Title: HINT2, Adenosine 5'-monophosphoramidase HINT2 in Homo sapiens (entries 1 to 227 of 911)

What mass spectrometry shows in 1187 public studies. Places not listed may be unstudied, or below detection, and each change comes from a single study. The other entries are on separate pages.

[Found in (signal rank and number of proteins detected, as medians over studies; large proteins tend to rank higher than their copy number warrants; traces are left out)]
dorsolateral prefrontal cortex; no. 94 of 2800 (1 study)
NCI-H660 cells; no. 240 of 9500 (1 study)
motor cortex; no. 200 of 3000 (1 study)
right ventricle myocardium; no. 220 of 2600 (1 study)
CaOV3 cells; no. 310 of 5000 (1 study)
hepatocyte spheroids; no. 300 of 3200 (3 studies, 200 to 1000)
HMy2.C1R cells; no. 470 of 7700 (1 study)
LGG275 astrocytoma cells; no. 400 of 5300 (1 study)
hepatocyte-like cells; no. 320 of 3300 (1 study)
LP-1 cells; no. 520 of 8100 (1 study)
OPM-2 cells; no. 530 of 8100 (1 study)
teratoma; no. 360 of 3400 (1 study)
occipital artery; no. 400 of 4200 (1 study)
differentiated neural progenitor cells; no. 480 of 5900 (1 study)
IMR-90 cells; no. 580 of 7500 (1 study)
kidney tubules; no. 520 of 5000 (1 study)
AMO-1 cells; no. 540 of 5300 (1 study)
prostate tumor orthograft (Homo sapiens with Mus musculus); no. 410 of 3000 (1 study)
mobilized peripheral blood CD34+ cells; no. 690 of 8300 (1 study)
leukemic stem/progenitor cells; no. 680 of 7800 (1 study)
temporal artery; no. 500 of 4200 (1 study)
patient-derived glioblastoma cells; no. 500 of 4100 (1 study)
bronchoalveolar lavage fluid; no. 540 of 4600 (1 study)
SW1463 cells; no. 750 of 8600 (1 study)
heart left ventricle; no. 450 of 3100 (5 studies, 360 to 610)
RH36 cells; no. 540 of 4300 (1 study)
HCC1937 cells; no. 540 of 4100 (1 study)
hepatocytes; no. 510 of 3500 (7 studies, 310 to 1100)
left ventricle; no. 610 of 5000 (5 studies, 360 to 1700)
NCI-H23 cells; no. 660 of 5400 (2 studies, 600 to 710)
HEK293T cells (Homo sapiens with Severe acute respiratory syndrome coronavirus 2); no. 650 of 5200 (1 study)
143B cells; no. 610 of 4500 (1 study)
kidney tubulointerstitium; no. 750 of 6800 (1 study)
left atrium; no. 660 of 5300 (1 study)
primary hepatocytes; no. 640 of 4900 (3 studies, 330 to 740)
tonsil; no. 650 of 5000 (1 study)
adrenal medulla; no. 460 of 2400 (1 study)
colon goblet cells; no. 760 of 6800 (1 study)
kidney cortex; no. 650 of 4600 (2 studies, 520 to 780)
iPSC-derived macrophages; no. 770 of 6400 (2 studies, 420 to 1100)
air-liquid interface bronchial epithelial cultures (Homo sapiens with Rhinovirus C); no. 420 of 1900 (1 study)
exocrine pancreas; no. 750 of 5800 (2 studies, 720 to 770)
interventricular septum; no. 730 of 5400 (1 study)
right atrial appendage; no. 620 of 3900 (1 study)
liver; no. 710 of 4700 (21 studies, middle half 480 to 880)
HMC3 cells; no. 940 of 8100 (2 studies, 920 to 960)
high-grade glioma; no. 710 of 4600 (1 study)
MDA-MB-415 cells; no. 670 of 4000 (1 study)
LNCaP cells; no. 740 of 5000 (8 studies, middle half 610 to 1200)
IGROV1 cells; no. 760 of 5200 (1 study)
COR-L24 cells; no. 980 of 8500 (1 study)
lymphoma cell lines; no. 1100 of 9100 (1 study)
OVSAHO cells; no. 800 of 5000 (1 study)
PEO1 cells; no. 900 of 6300 (1 study)
placenta; no. 580 of 2500 (1 study)
CD8+ CAR-T cells; no. 920 of 6400 (1 study)
NT2 cells; no. 900 of 6100 (2 studies, 800 to 1000)
thyroid gland; no. 730 of 4000 (3 studies, 680 to 900)
epithelial cells; no. 620 of 2900 (1 study)
2-cell embryo; no. 910 of 6100 (1 study)
cardiac organoids; no. 850 of 5200 (2 studies, 840 to 860)
germinal vesicle oocytes; no. 920 of 6000 (1 study)
skin tumor; no. 960 of 6500 (1 study)
anus; no. 610 of 2600 (1 study)
thyroid; no. 550 of 2000 (2 studies, 440 to 670)
H441 cells; no. 1100 of 7600 (3 studies, 730 to 1300)
prostate cancer cells; no. 1100 of 8400 (2 studies, 750 to 1500)
kidney; no. 650 of 2700 (10 studies, middle half 440 to 1100)
lung adenocarcinoma cells; no. 1000 of 7100 (2 studies, 750 to 1300)
HepaRG cells; no. 590 of 2200 (3 studies, 480 to 1200)
OE33 cells; no. 760 of 3700 (1 study)
CD4+ T cells; no. 1100 of 7700 (3 studies, 1000 to 1800)
CuFi-5 cells; no. 770 of 3700 (1 study)
H4 cells; no. 920 of 5100 (1 study)
hepatic progenitor cells; no. 760 of 3400 (1 study)
liver spheroids; no. 790 of 3700 (2 studies, 590 to 1000)
MCF7-TR cells; no. 730 of 3100 (1 study)
SK-MEL-28 cells; no. 1100 of 7000 (2 studies, 300 to 1900)
adrenal gland; no. 1000 of 6300 (3 studies, 740 to 1200)
Huh7 xenograft tumor (Homo sapiens with Mus musculus); no. 880 of 4400 (1 study)
visceral adipose tissue; no. 640 of 2300 (3 studies, 620 to 1100)
brown adipocytes; no. 760 of 3100 (1 study)
pancreatic islets; no. 950 of 4700 (3 studies, 770 to 1400)
Panc 10.05 cells; no. 1000 of 5500 (1 study)
paraganglioma; no. 820 of 3500 (1 study)
MV4-11 cells; no. 1100 of 6300 (6 studies, 570 to 2200)
endometrium; no. 880 of 4000 (1 study)
pancreatic neuroendocrine neoplasm; no. 1200 of 7000 (1 study)
HEL cells; no. 1000 of 5500 (1 study)
jejunal enterocytes; no. 1100 of 6200 (1 study)
EBC-1 cells; no. 1000 of 5000 (2 studies, 570 to 1400)
pancreatic cancer cell lines; no. 840 of 3500 (1 study)
cardiac microtissue; no. 810 of 3300 (1 study)
iPSC-derived midbrain dopaminergic neurons; no. 1200 of 6800 (2 studies, 940 to 1400)
A549-ACE2 cells (Homo sapiens with Severe acute respiratory syndrome-related coronavirus); no. 1100 of 5700 (1 study)
CD4+ CAR-T cells; no. 1000 of 5100 (1 study)
platelets; no. 800 of 3100 (7 studies, 380 to 2100)
VCaP cells; no. 1100 of 6300 (2 studies)
MKL-1 cells (Homo sapiens with Merkel cell polyomavirus); no. 900 of 3900 (1 study)
blastocyst; no. 1100 of 5800 (1 study)
intrahepatic cholangiocarcinoma cell lines; no. 740 of 2700 (1 study)
transplanted colon organoids; no. 990 of 4700 (1 study)
alveolar type 2 epithelial cells; no. 740 of 2600 (1 study)
DU145 cells; no. 1200 of 6200 (2 studies, 1100 to 1200)
1411H cells; no. 670 of 2100 (1 study)
colorectal cancer organoid cells; no. 1000 of 4700 (2 studies, 880 to 1100)
U251 cells; no. 1100 of 5400 (3 studies, 1100 to 2000)
SW480 cells; no. 1200 of 6900 (7 studies, 440 to 3300)
RMG-1 cells; no. 760 of 2500 (1 study)
adipocytes; no. 920 of 3700 (2 studies, 880 to 960)
HMEC-1 cells; no. 880 of 3300 (1 study)
breast tumor; no. 1000 of 4600 (5 studies, 460 to 1400)
nasal epithelium ALI culture (Homo sapiens with Severe acute respiratory syndrome coronavirus 2); no. 1000 of 4300 (1 study)
QH cells; no. 910 of 3500 (1 study)
lung microvascular endothelial cells; no. 1000 of 4600 (1 study)
CD34+ hematopoietic stem/progenitor cells; no. 1300 of 7000 (1 study)
granulosa cells; no. 980 of 4000 (4 studies, 670 to 1200)
pancreatic ductal adenocarcinoma xenograft (Homo sapiens with Mus musculus); no. 820 of 2800 (1 study)
memory T cells; no. 1200 of 5500 (1 study)
SK-N-BE(2) cells; no. 1300 of 6600 (2 studies, 1000 to 1500)
HSMM-C3 cells; no. 1000 of 4100 (1 study)
HepAD38 cells; no. 1000 of 4400 (1 study)
iPSC-derived astrocytes; no. 1200 of 6100 (2 studies, 780 to 1700)
bone marrow; no. 980 of 3800 (2 studies, 760 to 1200)
NBL-S cells; no. 990 of 3900 (1 study)
ovarian tumor; no. 1400 of 7300 (3 studies, 1000 to 2000)
amygdala; no. 660 of 1700 (1 study)
nasal epithelium ALI culture; no. 1100 of 4300 (1 study)
muscle-tendon tissue; no. 890 of 3000 (1 study)
TT cells; no. 1500 of 8100 (1 study)
pancreatic cancer cells; no. 1300 of 6300 (3 studies, 630 to 3700)
dermal interstitial fluid; no. 580 of 1300 (1 study)
KYSE-270 cells; no. 1500 of 8300 (1 study)
articular chondrocytes; no. 1400 of 7200 (1 study)
glioblastoma tumor; no. 920 of 3100 (1 study)
bone marrow plasma cells; no. 1200 of 4900 (2 studies, 370 to 2000)
pancreas; no. 1100 of 4500 (5 studies, 740 to 1400)
U-87 MG cells; no. 1400 of 7400 (3 studies, 790 to 1600)
N/TERT-1 keratinocytes; no. 1400 of 6900 (1 study)
cerebral organoids; no. 1300 of 5700 (8 studies, middle half 1000 to 1400)
temporal lobe; no. 1000 of 3800 (1 study)
OVCAR-3 cells; no. 1500 of 7300 (3 studies, 740 to 1900)
mammary xenograft tumor (Homo sapiens with Mus musculus); no. 1500 of 8100 (1 study)
heart; no. 890 of 2800 (5 studies, 460 to 1200)
SK-OV-3 cells; no. 1000 of 3400 (6 studies, 390 to 1400)
skeletal muscle fibers; no. 820 of 2300 (4 studies, 660 to 960)
BEAS-2B cells; no. 1200 of 5100 (2 studies, 590 to 1900)
H4 neuroglioma cells; no. 1000 of 3500 (1 study)
choroid plexus organoids; no. 1400 of 6300 (1 study)
A549-ACE2 cells (Homo sapiens with Severe acute respiratory syndrome coronavirus 2); no. 1300 of 5400 (2 studies, 930 to 1600)
BeWo b30 cells; no. 1100 of 4000 (1 study)
AML cells; no. 1300 of 6000 (3 studies, 540 to 3700)
22Rv1 cells; no. 1200 of 5100 (9 studies, middle half 1100 to 2200)
H1688 cells; no. 810 of 2200 (1 study)
left atrial appendage; no. 820 of 2200 (1 study)
dermal fibroblasts; no. 1300 of 5900 (3 studies, 1200 to 3800)
SU.86.86 cells; no. 1600 of 7900 (1 study)
intestinal organoid monolayers (Homo sapiens with microbial community); no. 1400 of 6300 (1 study)
thymus; no. 970 of 3100 (1 study)
subcutaneous adipose tissue; no. 980 of 3100 (4 studies, 510 to 1500)
C3A cells; no. 1000 of 3400 (1 study)
rectal cancer; no. 1100 of 4000 (1 study)
right atrium; no. 1300 of 5200 (2 studies, 630 to 1900)
AsPC-1 cells; no. 1100 of 4000 (3 studies, 1000 to 1200)
SK-N-SH cells; no. 1000 of 3300 (1 study)
Huh7 cells; no. 1500 of 7300 (10 studies, middle half 930 to 2400)
myotubes; no. 900 of 2500 (3 studies, 620 to 920)
NCI-H2030 cells; no. 1300 of 5600 (2 studies)
peripheral blood leukocytes; no. 1100 of 4100 (1 study)
peripheral blood leukemia cells; no. 1400 of 5600 (3 studies, 1200 to 1500)
Jurkat cells; no. 1400 of 6200 (17 studies, middle half 1200 to 1600)
prostate cancer organoids; no. 1500 of 7100 (1 study)
induced hepatocytes; no. 1400 of 5900 (1 study)
gastric cancer cell lines; no. 1600 of 7500 (1 study)
naive T cells; no. 1300 of 5400 (1 study)
H1975 cells; no. 990 of 3000 (1 study)
A431 cells; no. 1600 of 7900 (3 studies, 1300 to 3400)
blood platelets; no. 800 of 1900 (3 studies, 320 to 820)
prefrontal cortex; no. 1300 of 5100 (2 studies, 770 to 1800)
bone marrow mesenchymal stromal cells; no. 1300 of 4800 (2 studies, 890 to 1700)
brainstem organoids; no. 1000 of 3000 (1 study)
jejunal mucosa; no. 1500 of 6400 (1 study)
iPSC-derived cardiomyocytes; no. 1400 of 6100 (6 studies, 680 to 2300)
skeletal muscle; no. 860 of 2200 (15 studies, middle half 560 to 1100)
enteroids; no. 1500 of 6300 (1 study)
proximal tubular epithelial cells; no. 1500 of 6400 (1 study)
oocytes; no. 810 of 1900 (1 study)
colon organoids; no. 1400 of 5400 (2 studies, 1000 to 1700)
substantia nigra; no. 1300 of 4800 (3 studies, 750 to 1600)
A2780 cells; no. 1400 of 6100 (4 studies, 480 to 2800)
glioma stem cells; no. 1600 of 7000 (3 studies, 1200 to 2000)
semen; no. 780 of 1800 (1 study)
Panc-1 cells; no. 1500 of 6200 (6 studies, 610 to 2400)
A549-ACE2 cells; no. 1400 of 5400 (2 studies, 1000 to 1700)
bone marrow leukemic blasts; no. 870 of 2200 (1 study)
PeTa cells; no. 1100 of 3700 (1 study)
colon cancer cells; no. 1500 of 6100 (1 study)
SaOS-2 cells; no. 1400 of 5400 (2 studies, 700 to 2000)
skin organoid epidermis; no. 1600 of 7100 (1 study)
HGEK-16 gingival keratinocytes (Homo sapiens with Aggregatibacter actinomycetemcomitans); no. 1100 of 3300 (1 study)
aortic valve; no. 1200 of 3800 (1 study)
myocardium; no. 1000 of 2800 (1 study)
Huh-7 Lunet cells; no. 990 of 2700 (1 study)
skin-derived mast cells; no. 1200 of 4100 (1 study)
RS4;11 cells; no. 1500 of 5800 (1 study)
pericytes (Homo sapiens with Severe acute respiratory syndrome coronavirus 2); no. 1500 of 6500 (1 study)
neural progenitor cells; no. 1500 of 6500 (4 studies, 1200 to 2200)
KGN cells; no. 1200 of 4100 (3 studies, 1000 to 1800)
ES-2 cells; no. 1300 of 4800 (1 study)
sperm; no. 1100 of 3300 (8 studies, middle half 600 to 1800)
HPB-ALL cells; no. 1100 of 3200 (1 study)
DLD-1 cells; no. 1300 of 4200 (6 studies, 490 to 1900)
DKFZ-BT66 cells; no. 1500 of 5700 (1 study)
MelJuSo cells; no. 1400 of 5000 (2 studies, 1100 to 1700)
SK-N-SH cells (Homo sapiens with Japanese encephalitis virus); no. 1100 of 3200 (1 study)
HepG2 cells; no. 1500 of 6000 (20 studies, middle half 1200 to 2000)
mature monocyte-derived dendritic cells (Homo sapiens with human herpesvirus 1); no. 1200 of 3800 (1 study)
iPSC-derived cardiac cells; no. 1600 of 6800 (1 study)
HGEK-16 gingival keratinocytes (Homo sapiens with Aggregatibacter aphrophilus with Aggregatibacter actinomycetemcomitans); no. 1100 of 3300 (1 study)
LOUCY cells; no. 1200 of 3600 (1 study)
HGEK-16 gingival keratinocytes (Homo sapiens with Aggregatibacter aphrophilus); no. 1100 of 3300 (1 study)
prostate; no. 1000 of 2500 (3 studies, 440 to 1500)
ovary; no. 1200 of 3600 (2 studies, 1000 to 1300)
chronic lymphocytic leukemia cells; no. 1200 of 3800 (3 studies, 830 to 1700)
HUVEC-CS cells; no. 1500 of 5900 (1 study)
SCaBER cells; no. 1500 of 5400 (1 study)
HBLAK cells; no. 990 of 2400 (1 study)